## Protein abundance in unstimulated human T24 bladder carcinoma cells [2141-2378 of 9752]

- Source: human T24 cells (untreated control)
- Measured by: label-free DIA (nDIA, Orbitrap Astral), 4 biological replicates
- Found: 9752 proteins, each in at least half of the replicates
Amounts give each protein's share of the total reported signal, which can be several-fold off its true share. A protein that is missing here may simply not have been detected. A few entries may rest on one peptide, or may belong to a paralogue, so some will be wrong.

Neural cell adhesion molecule L1 (L1CAM): 75 ppm; Large ribosomal subunit protein uL18m (MRPL18): 75 ppm; Endoplasmic reticulum junction formation protein lunapark (LNPK): 75 ppm; UDP-N-acetylglucosamine--peptide N-acetylglucosaminyltransferase 110 kDa subunit (OGT): 75 ppm; NADH-cytochrome b5 reductase 1 (CYB5R1): 75 ppm; Quinone oxidoreductase PIG3 (TP53I3): 75 ppm; Ethanolaminephosphotransferase 1 (SELENOI): 75 ppm; Integrin beta-4 (ITGB4): 75 ppm; Carboxymethylenebutenolidase homolog (CMBL): 75 ppm; Glutamate-rich WD repeat-containing protein 1 (GRWD1): 75 ppm; Thymidine kinase, cytosolic (TK1): 75 ppm; Ubiquitin carboxyl-terminal hydrolase 9X (USP9X): 75 ppm; B-cell lymphoma/leukemia 10 (BCL10): 75 ppm.
Dolichyl-phosphate beta-glucosyltransferase (ALG5): 75 ppm; Small ribosomal subunit protein mS22 (MRPS22): 75 ppm; Ketosamine-3-kinase (FN3KRP): 75 ppm; Gamma-enolase (ENO2): 75 ppm; Filamin-binding LIM protein 1 (FBLIM1): 75 ppm; Signal recognition particle receptor subunit alpha (SRPRA): 74 ppm; Integrin alpha-V (ITGAV): 74 ppm; 5'-AMP-activated protein kinase subunit gamma-2 (PRKAG2): 74 ppm; V-type proton ATPase subunit B, kidney isoform (ATP6V1B1): 74 ppm; Golgi-specific brefeldin A-resistance guanine nucleotide exchange factor 1 (GBF1): 74 ppm; Transcription and mRNA export factor ENY2 (ENY2): 74 ppm; Peripheral plasma membrane protein CASK (CASK): 74 ppm; Casein kinase II subunit alpha' (CSNK2A2): 74 ppm.
Ubiquitin-like modifier-activating enzyme ATG7 (ATG7): 74 ppm; Mth938 domain-containing protein (AAMDC): 74 ppm; Triokinase/FMN cyclase (TKFC): 74 ppm; U3 small nucleolar RNA-associated protein 14 homolog A (UTP14A): 74 ppm; Leucine-rich repeat flightless-interacting protein 2 (LRRFIP2): 74 ppm; Large ribosomal subunit protein mL37 (MRPL37): 74 ppm; Ribosomal protein uL30-like (RPL7L1): 74 ppm; Small ribosomal subunit protein mS31 (MRPS31): 74 ppm; Heat shock 70 kDa protein 14 (HSPA14): 74 ppm; Alanyl-tRNA editing protein Aarsd1 (AARSD1): 73 ppm; Proto-oncogene tyrosine-protein kinase Src (SRC): 73 ppm; 1-phosphatidylinositol 4,5-bisphosphate phosphodiesterase eta-1 (PLCH1): 73 ppm; Zinc finger protein 185 (ZNF185): 73 ppm.
Serine hydrolase RBBP9 (RBBP9): 73 ppm; Dynactin subunit 3 (DCTN3): 73 ppm; Dystonin (DST): 73 ppm; Leucine-rich repeat-containing protein 20 (LRRC20): 73 ppm; Large ribosomal subunit protein uL4m (MRPL4): 73 ppm; Small ribosomal subunit protein bS1m (MRPS28): 73 ppm; Translation initiation factor eIF2B subunit beta (EIF2B2): 73 ppm; N-terminal Xaa-Pro-Lys N-methyltransferase 1 (NTMT1): 73 ppm; Diphosphomevalonate decarboxylase (MVD): 73 ppm; Large subunit GTPase 1 homolog (LSG1): 73 ppm; Secretory carrier-associated membrane protein 2 (SCAMP2): 73 ppm; Focal adhesion kinase 1 (PTK2): 73 ppm; Zinc finger Ran-binding domain-containing protein 2 (ZRANB2): 73 ppm.
Acetoacetyl-CoA synthetase (AACS): 73 ppm; Prosaposin (PSAP): 73 ppm; Utrophin (UTRN): 73 ppm; Lysosome membrane protein 2 (SCARB2): 73 ppm; Leukocyte surface antigen CD47 (CD47): 73 ppm; Large ribosomal subunit protein mL43 (MRPL43): 73 ppm; Probable ATP-dependent RNA helicase DDX10 (DDX10): 73 ppm; Translocating chain-associated membrane protein 1 (TRAM1): 73 ppm; Dihydrofolate reductase 2, mitochondrial (DHFR2): 73 ppm; Pyrroline-5-carboxylate reductase 2 (PYCR2): 73 ppm; Nuclear pore glycoprotein p62 (NUP62): 73 ppm; Methylmalonate-semialdehyde/malonate-semialdehyde dehydrogenase [acylating], mitochondrial (ALDH6A1): 73 ppm; Pre-mRNA-splicing factor SPF27 (BCAS2): 73 ppm.
Replication protein A 32 kDa subunit (RPA2): 73 ppm; Thymidylate synthase (TYMS): 73 ppm; Mitochondrial Rho GTPase 2 (RHOT2): 73 ppm; Elongation factor-like GTPase 1 (EFL1): 73 ppm; Proteasomal ATPase-associated factor 1 (PAAF1): 72 ppm; Rho guanine nucleotide exchange factor 6 (ARHGEF6): 72 ppm; Adenosine 3'-phospho 5'-phosphosulfate transporter 1 (SLC35B2): 72 ppm; Rho guanine nucleotide exchange factor 2 (ARHGEF2): 72 ppm; PHD finger-like domain-containing protein 5A (PHF5A): 72 ppm; EKC/KEOPS complex subunit TP53RK (TP53RK): 72 ppm; Adenylate kinase isoenzyme 5 (AK5): 72 ppm; Condensin complex subunit 3 (NCAPG): 72 ppm; E3 ubiquitin-protein ligase TRIP12 (TRIP12): 72 ppm.
Serine/threonine-protein phosphatase 2A 56 kDa regulatory subunit epsilon isoform (PPP2R5E): 72 ppm; Targeting protein for Xklp2 (TPX2): 72 ppm; Monocarboxylate transporter 1 (SLC16A1): 72 ppm; Pyridoxal-dependent decarboxylase domain-containing protein 1 (PDXDC1): 72 ppm; MICOS complex subunit MIC26 (APOO): 72 ppm; 1-phosphatidylinositol 4,5-bisphosphate phosphodiesterase gamma-1 (PLCG1): 72 ppm; Phosphoacetylglucosamine mutase (PGM3): 72 ppm; Mitogen-activated protein kinase 14 (MAPK14): 72 ppm; Switch-associated protein 70 (SWAP70): 72 ppm; Prosaposin receptor GPR37 (GPR37): 72 ppm; Protein THEM6 (THEM6): 72 ppm; Integrin-linked kinase-associated serine/threonine phosphatase 2C (ILKAP): 72 ppm; Large ribosomal subunit protein uL15m (MRPL15): 72 ppm.
ATP-binding cassette sub-family F member 3 (ABCF3): 72 ppm; Decreased expression in renal and prostate cancer protein (DERPC): 72 ppm; Cyclin-dependent kinase 12 (CDK12): 71 ppm; RanBP2-like and GRIP domain-containing protein 4 (RGPD4): 71 ppm; Synapse-associated protein 1 (SYAP1): 71 ppm; 5-formyltetrahydrofolate cyclo-ligase (MTHFS): 71 ppm; Exosome complex component RRP4 (EXOSC2): 71 ppm; m-AAA protease-interacting protein 1, mitochondrial (MAIP1): 71 ppm; U1 small nuclear ribonucleoprotein C (SNRPC): 71 ppm; HBS1-like protein (HBS1L): 71 ppm; Outer mitochondrial transmembrane helix translocase (ATAD1): 71 ppm; MAP7 domain-containing protein 1 (MAP7D1): 71 ppm; Thymocyte nuclear protein 1 (THYN1): 71 ppm.
Metal cation symporter ZIP14 (SLC39A14): 71 ppm; ER lumen protein-retaining receptor 1 (KDELR1): 71 ppm; C-Jun-amino-terminal kinase-interacting protein 4 (SPAG9): 71 ppm; Unconventional myosin-VI (MYO6): 71 ppm; Rho family-interacting cell polarization regulator 2 (RIPOR2): 71 ppm, detected in 3 of 4; Protein PALS2 (PALS2): 71 ppm; Mitogen-activated protein kinase kinase kinase 20 (MAP3K20): 71 ppm; WD repeat-containing protein 18 (WDR18): 71 ppm; WD repeat-containing protein 5 (WDR5): 71 ppm; Alanine aminotransferase 2 (GPT2): 71 ppm; YLP motif-containing protein 1 (YLPM1): 71 ppm; Glutamine amidotransferase-like class 1 domain-containing protein 3, mitochondrial (GATD3): 71 ppm; Disks large homolog 1 (DLG1): 71 ppm.
E3 ubiquitin-protein ligase RBX1 (RBX1): 70 ppm; REST corepressor 1 (RCOR1): 70 ppm; Rac GTPase-activating protein 1 (RACGAP1): 70 ppm; RNA polymerase II-associated factor 1 homolog (PAF1): 70 ppm; Endoribonuclease LACTB2 (LACTB2): 70 ppm; Chromatin target of PRMT1 protein (CHTOP): 70 ppm; Anaphase-promoting complex subunit 7 (ANAPC7): 70 ppm; Long-chain fatty acid transport protein 4 (SLC27A4): 70 ppm; Ribosomal protein eL42-like (RPL36AL): 70 ppm; TIP41-like protein (TIPRL): 70 ppm; YTH domain-containing family protein 2 (YTHDF2): 70 ppm; Translocation protein SEC62 (SEC62): 70 ppm; Translational activator of cytochrome c oxidase 1 (TACO1): 70 ppm.
Large ribosomal subunit protein uL24m (MRPL24): 70 ppm; Probable ATP-dependent RNA helicase DDX60 (DDX60): 70 ppm; Protein lin-7 homolog A (LIN7A): 70 ppm; Ragulator complex protein LAMTOR5 (LAMTOR5): 70 ppm; Echinoderm microtubule-associated protein-like 3 (EML3): 70 ppm; Keratin, type I cytoskeletal 13 (KRT13): 70 ppm; Cadherin-13 (CDH13): 70 ppm; Carnitine O-palmitoyltransferase 1, liver isoform (CPT1A): 70 ppm; STE20-like serine/threonine-protein kinase (SLK): 70 ppm; Transmembrane emp24 domain-containing protein 2 (TMED2): 70 ppm; Exosome complex component RRP42 (EXOSC7): 69 ppm; DNA primase large subunit (PRIM2): 69 ppm; Phostensin (PPP1R18): 69 ppm.
Pseudouridylate synthase 1 homolog (PUS1): 69 ppm; RelA-associated inhibitor (PPP1R13L): 69 ppm; NADH dehydrogenase [ubiquinone] 1 beta subcomplex subunit 11, mitochondrial (NDUFB11): 69 ppm; Serine/threonine-protein kinase mTOR (MTOR): 69 ppm; Glomulin (GLMN): 69 ppm; Endothelial protein C receptor (PROCR): 69 ppm; Immunoglobulin-binding protein 1 (IGBP1): 69 ppm; Liprin-beta-1 (PPFIBP1): 69 ppm; Succinyl-CoA:3-ketoacid coenzyme A transferase 1, mitochondrial (OXCT1): 69 ppm; Transmembrane protease serine 9 (TMPRSS9): 69 ppm; Vacuolar protein sorting-associated protein 16 homolog (VPS16): 69 ppm; Spindlin-1 (SPIN1): 69 ppm; Tubulin gamma-1 chain (TUBG1): 69 ppm.
Sister chromatid cohesion protein PDS5 homolog A (PDS5A): 69 ppm; V-type proton ATPase subunit F (ATP6V1F): 69 ppm; LEM domain-containing protein 2 (LEMD2): 69 ppm; Protein PRRC2A (PRRC2A): 69 ppm; Nucleoporin NUP35 (NUP35): 69 ppm; PRKC apoptosis WT1 regulator protein (PAWR): 69 ppm; Carboxypeptidase A4 (CPA4): 69 ppm; Elongator complex protein 1 (ELP1): 69 ppm; UDP-glucose 4-epimerase (GALE): 69 ppm; AP-3 complex subunit beta-2 (AP3B2): 69 ppm; Bromodomain-containing protein 4 (BRD4): 69 ppm; CWF19-like protein 1 (CWF19L1): 68 ppm; ADP-ribosylation factor-like protein 5B (ARL5B): 68 ppm.
Guanine nucleotide-binding protein G(i) subunit alpha-3 (GNAI3): 68 ppm; Protein LLP homolog (LLPH): 68 ppm; tRNA (adenine(58)-N(1))-methyltransferase catalytic subunit TRMT61A (TRMT61A): 68 ppm; Methylcrotonoyl-CoA carboxylase beta chain, mitochondrial (MCCC2): 68 ppm; Deoxyribonuclease-2-alpha (DNASE2): 68 ppm; Large ribosomal subunit protein mL48 (MRPL48): 68 ppm; AMP deaminase 2 (AMPD2): 68 ppm; Erbin (ERBIN): 68 ppm; Transducin beta-like protein 3 (TBL3): 68 ppm; Pyrin and HIN domain-containing protein 1 (PYHIN1): 68 ppm; Cancer-related nucleoside-triphosphatase (NTPCR): 68 ppm; Coronin-7 (CORO7): 68 ppm; Lysosomal acid lipase/cholesteryl ester hydrolase (LIPA): 68 ppm.
Protein LZIC (LZIC): 68 ppm; ATP-dependent RNA helicase DHX30 (DHX30): 68 ppm; NADH dehydrogenase [ubiquinone] 1 beta subcomplex subunit 2, mitochondrial (NDUFB2): 68 ppm; Transmembrane protein 263 (TMEM263): 68 ppm; V-type proton ATPase subunit H (ATP6V1H): 68 ppm; Intermembrane lipid transfer protein VPS13C (VPS13C): 68 ppm; Protein phosphatase 1 regulatory subunit 14B (PPP1R14B): 68 ppm; Acyl-coenzyme A thioesterase 13 (ACOT13): 68 ppm; Uveal autoantigen with coiled-coil domains and ankyrin repeats (UACA): 68 ppm; Ataxin-7-like protein 3B (ATXN7L3B): 68 ppm; Peptidyl-tRNA hydrolase 2, mitochondrial (PTRH2): 68 ppm; Coiled-coil domain-containing protein 50 (CCDC50): 68 ppm; Phosphatidylinositol-binding clathrin assembly protein (PICALM): 68 ppm.
Lysine-specific demethylase 2A (KDM2A): 68 ppm; Protein deacetylase HDAC6 (HDAC6): 68 ppm; E3 ubiquitin-protein ligase CHIP (STUB1): 68 ppm; Vacuolar protein sorting-associated protein 4A (VPS4A): 67 ppm; Prefoldin subunit 4 (PFDN4): 67 ppm; Protein FAM98A (FAM98A): 67 ppm; Death-associated protein 1 (DAP): 67 ppm; RRP15-like protein (RRP15): 67 ppm; Growth hormone-inducible transmembrane protein (GHITM): 67 ppm; RUN and FYVE domain-containing protein 1 (RUFY1): 67 ppm; Prolyl endopeptidase (PREP): 67 ppm; Luc7-like protein 3 (LUC7L3): 67 ppm; Protein unc-119 homolog B (UNC119B): 67 ppm.
Tripartite motif-containing protein 46 (TRIM46): 67 ppm; Plasma membrane calcium-transporting ATPase 1 (ATP2B1): 67 ppm; DNA replication complex GINS protein PSF2 (GINS2): 67 ppm; Dystroglycan 1 (DAG1): 67 ppm; N-acylneuraminate cytidylyltransferase (CMAS): 67 ppm; DnaJ homolog subfamily C member 2 (DNAJC2): 67 ppm; Exosome complex component MTR3 (EXOSC6): 67 ppm; Syntaxin-5 (STX5): 67 ppm; Large ribosomal subunit protein mL54 (MRPL54): 67 ppm; CCR4-NOT transcription complex subunit 2 (CNOT2): 67 ppm; Exosome complex component RRP43 (EXOSC8): 67 ppm; Exosome complex component 10 (EXOSC10): 66 ppm; Cullin-2 (CUL2): 66 ppm.
SCY1-like protein 2 (SCYL2): 66 ppm; Thyroid receptor-interacting protein 11 (TRIP11): 66 ppm; Nuclear RNA export factor 1 (NXF1): 66 ppm; Prostaglandin F2 receptor negative regulator (PTGFRN): 66 ppm; ADP-ribosylation factor GTPase-activating protein 2 (ARFGAP2): 66 ppm; Protein transport protein Sec23B (SEC23B): 66 ppm; RNA helicase aquarius (AQR): 66 ppm; NADH dehydrogenase [ubiquinone] iron-sulfur protein 7, mitochondrial (NDUFS7): 66 ppm; Protein LSM14 homolog A (LSM14A): 66 ppm; Ceramide synthase 2 (CERS2): 66 ppm; Kinetochore protein Spc24 (SPC24): 66 ppm; Rho guanine nucleotide exchange factor 1 (ARHGEF1): 66 ppm; PIH1 domain-containing protein 1 (PIH1D1): 66 ppm.
Epidermal growth factor receptor substrate 15 (EPS15): 66 ppm; Translocation protein SEC63 homolog (SEC63): 66 ppm; Protein lin-7 homolog C (LIN7C): 66 ppm; Protein MON2 homolog (MON2): 66 ppm.